Title: Rattus norvegicus Glipr2, GLI pathogenesis-related 2

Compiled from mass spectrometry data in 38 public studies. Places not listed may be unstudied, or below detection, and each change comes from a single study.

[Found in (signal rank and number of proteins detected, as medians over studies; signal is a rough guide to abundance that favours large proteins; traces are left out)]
  glomerulus [#480 of 6200 (1 study)]
  blood [#320 of 1400 (1 study)]
  biotube graft [#400 of 1600 (1 study)]
  astrocytes [#890 of 3700 (1 study)]
  spinal cord [#1500 of 6700 (2 studies, 83 to 2800)]
  Sertoli cells [#1200 of 4400 (1 study)]
  bone marrow mesenchymal stromal cells [#1600 of 7300 (1 study)]
  kidney tubules [#1500 of 5900 (1 study)]
  cultured neuronal cells [#1700 of 6300 (1 study)]
  lung [#1900 of 7600 (2 studies, 1500 to 2400)]
  cardiac fibroblasts [#1300 of 2800 (1 study)]
  ovary [#1300 of 2400 (1 study)]
  R28 cells [#1700 of 4200 (1 study)]
  cardiomyocyte-neuron co-culture [#1500 of 2500 (1 study)]
  cardiomyocytes [#1900 of 4000 (3 studies, 680 to 2000)]
  atrial cardiomyocytes [#2500 of 4400 (1 study)]
  testis [#2800 of 5600 (1 study)]
  primitive heart tube [#3200 of 7100 (1 study)]
  PC12 cells [#2300 of 3600 (1 study)]
  kidney [#3400 of 7300 (3 studies, 2000 to 3400)]
  thymus [#2500 of 3800 (1 study)]
  cerebral cortex [#2600 of 3900 (1 study)]
  neurointermediate lobe of pituitary [#3600 of 7400 (2 studies, 3300 to 3800)]
  heart [#3400 of 6400 (3 studies, 2700 to 3500)]
  left atrium [#3300 of 5600 (1 study)]
  right atrium [#3400 of 5700 (1 study)]
  trigeminal ganglion [#3200 of 4800 (1 study)]
  heart primordium [#3900 of 7200 (1 study)]
  left ventricle [#3600 of 5400 (1 study)]
  right ventricle [#3700 of 5300 (1 study)]
  INS-1E cells [#5200 of 10000 (1 study)]
  hippocampus [#4400 of 7300 (2 studies, 3600 to 5300)]

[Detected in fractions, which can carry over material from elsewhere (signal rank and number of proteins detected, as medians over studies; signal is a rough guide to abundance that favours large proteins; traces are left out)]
  L6 myoblasts, membranes [#390 of 6200 (1 study)]

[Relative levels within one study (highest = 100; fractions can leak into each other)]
  lung 100, testis 41, kidney 27
  angiotumoroids 100, tumor cell spheroids 53, microvascular fragment spheroids 50
  fractions of INS-1E cells: nucleus 100, membranes 95, whole 48, cytoplasm 4

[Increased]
  angiotumoroids of primary rat breast tumor cells co-cultured with adipose-derived microvascular fragments in low-attachment culture vs spheroids of primary rat breast tumor cells grown in low-attachment culture | angiotumoroid (tumor cells plus microvascular fragments) vs tumor cell spheroid | 1.8× (n=4)
  angiotumoroids of primary rat breast tumor cells co-cultured with adipose-derived microvascular fragments in low-attachment culture vs spheroids of rat adipose-derived microvascular fragments grown in low-attachment culture | angiotumoroid (tumor cells plus microvascular fragments) vs microvascular fragment spheroid | 1.9× (n=4)
  right cerebral cortex of adult rats | MCAO with 7 days reperfusion vs sham | 2.3× (n=4)
  right cerebral cortex of adult rats | MCAO with 14 days reperfusion vs sham | 3.8× (n=4)
  hippocampus of young (1.5-month-old) male rats | NHE6 knockout vs wild type | 2.9× (n=7)
  hippocampus of 8.5-month-old male rats | NHE6 knockout vs wild type | 5.2× (n=7)
  neonatal rat ventricular myocytes in culture | Tbx18 transduction vs GFP transduction | 1.7× (n=5)
  rat RCS chondrosarcoma cells | Torin1 vs untreated, Fam134a knockout | 2.2× (n=4)

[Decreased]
  colonic epithelial cells isolated from male Wistar Munich rats | bile acid diet (1% w/w, 10 days) vs control diet | 1.5× (n=5)
  membrane-enriched fraction of rat L6 myoblast cell line differentiated into myotubes | 7-day myotubes vs undifferentiated myoblasts | 1.8× (n=3)

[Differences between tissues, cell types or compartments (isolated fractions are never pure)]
  Rattus norvegicus | cardiac fibroblasts vs cardiomyocytes | 2.4× higher (n=3)
  Rattus norvegicus INS-1E cells | cytoplasm vs total lysate | 11× lower (n=3)
  Rattus norvegicus INS-1E cells | membrane fraction vs total lysate | 1.6× higher (n=3)
  Rattus norvegicus INS-1E cells | nucleus vs total lysate | 2× higher (n=3)
  Rattus norvegicus | tubules vs glomeruli, after ex vivo perifusion | 3.9× lower (n=3)
  Rattus norvegicus | lung vs kidney | 3.5× higher (n=4)
  Rattus norvegicus | testis vs kidney | 1.6× higher (n=4)